Title: rpsT (Small ribosomal subunit protein bS20), Proteus mirabilis [B4F2T3]

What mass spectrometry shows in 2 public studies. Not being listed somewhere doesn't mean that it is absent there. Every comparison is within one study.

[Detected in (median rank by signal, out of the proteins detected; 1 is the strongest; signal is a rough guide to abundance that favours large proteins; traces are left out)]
cultured cells; no. 280 of 1700 (1 study)
biofilm (Proteus mirabilis with Escherichia coli with Enterococcus faecalis); no. 1100 of 5700 (1 study)
biofilm (Proteus mirabilis with Enterococcus faecalis); no. 1300 of 5000 (1 study)
biofilm (Proteus mirabilis with Escherichia coli); no. 2100 of 5300 (1 study)